Metabolites annotated in tomato (Solanum lycopersicum) leaves by positive-mode LC-MS/MS

Leaves of tomato plants were extracted and analysed by untargeted liquid chromatography–tandem mass spectrometry with positive electrospray ionization. The plants were part of an endophyte study, and inoculated and uninoculated plants are combined here. Compounds were identified by matching fragment spectra against libraries.

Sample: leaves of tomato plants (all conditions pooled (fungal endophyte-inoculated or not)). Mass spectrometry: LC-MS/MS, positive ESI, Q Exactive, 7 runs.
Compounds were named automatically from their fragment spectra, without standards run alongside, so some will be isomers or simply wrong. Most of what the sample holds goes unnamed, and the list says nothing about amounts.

Citric acid: seen in 7 of 7 runs; Feruloyltyramine: seen in 7 of 7 runs; Glycerophosphocholine: seen in 7 of 7 runs; N6-Succinyladenosine: seen in 7 of 7 runs; Pantothenic acid: seen in 7 of 7 runs; Phosphocholine: seen in 7 of 7 runs; Quinic acid: seen in 7 of 7 runs; Riboflavin: seen in 7 of 7 runs.
Uracil: seen in 7 of 7 runs; Feruloylputrescine: seen in 6 of 7 runs; gamma-Glutamylglutamic acid: seen in 6 of 7 runs; N-Formylkynurenine: seen in 6 of 7 runs; N6-Threonylcarbamoyladenosine: seen in 6 of 7 runs; Caffeoylputrescine: seen in 5 of 7 runs; Guanine: seen in 5 of 7 runs; Spermidine: seen in 5 of 7 runs.
5'-Deoxy-5'-(methylsulfinyl)adenosine: seen in 4 of 7 runs; Feruloylagmatine: seen in 4 of 7 runs; Citrulline: seen in 3 of 7 runs; Asp-Glu: seen in 2 of 7 runs; Asp-Phe: seen in 2 of 7 runs; Cinnamic acid: seen in 2 of 7 runs; Methionine sulfoxide: seen in 2 of 7 runs; Tyrosyl-proline: seen in 2 of 7 runs.
Uric acid: seen in 2 of 7 runs.

Alongside phenolamides such as feruloyltyramine and feruloylputrescine, the leaf list includes quinic acid, a building block of chlorogenic acids. It also includes riboflavin and N-formylkynurenine, a product of tryptophan oxidation.